## Trypanosoma brucei paraflagellar rod component, putative (Tb927.7.1920)

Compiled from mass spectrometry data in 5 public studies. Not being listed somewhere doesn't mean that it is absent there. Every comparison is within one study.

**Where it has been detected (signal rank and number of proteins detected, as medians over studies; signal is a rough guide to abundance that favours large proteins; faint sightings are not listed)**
* bloodstream form — rank 740 of 3900 (1 study)
* cultured cells — rank 820 of 3700 (4 studies, 680 to 1100)

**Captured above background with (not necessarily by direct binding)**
* CARP3-BirA* proximity labelling vs control, in streptavidin pull-downs from Trypanosoma brucei bloodstream forms: 2.7-fold (n=3)